# OPG069 (Protein OPG069), Vaccinia virus

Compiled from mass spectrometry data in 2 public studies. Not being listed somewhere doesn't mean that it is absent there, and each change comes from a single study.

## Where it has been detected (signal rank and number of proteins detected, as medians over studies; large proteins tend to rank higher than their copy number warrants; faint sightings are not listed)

- HFFF-TERT fibroblasts (Homo sapiens with Vaccinia virus); #3100 of 7200 (1 study)

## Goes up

- human HFFF-TERT fibroblasts | vaccinia virus 6 h vs 18 h mock | 4.9× (n=3)
- human HFFF-TERT fibroblasts | vaccinia virus 8 h vs 18 h mock | 9.4× (n=3)
- human HFFF-TERT fibroblasts | vaccinia virus 12 h vs 18 h mock | 15× (n=3)
- human HFFF-TERT fibroblasts | vaccinia virus 18 h vs 18 h mock | 16× (n=3)
- human PANC-1 pancreatic carcinoma cells | vvDD-IL15 vaccinia virus infection vs mock | 3.5× (n=4)
- human PANC-1 pancreatic carcinoma cells | vvDD-IL2 vaccinia virus infection vs mock | 2.6× (n=4)

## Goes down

- human HFFF-TERT fibroblasts | MG132 (from 2 h after infection) vs no MG132, in vaccinia virus infection at 12 h | 2.2× (n=3)

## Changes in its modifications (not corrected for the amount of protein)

- T9 phosphorylation (P68446): human PANC-1 pancreatic carcinoma cells | vvDD-IL2 vaccinia virus infection vs mock | 3.6× higher (n=4)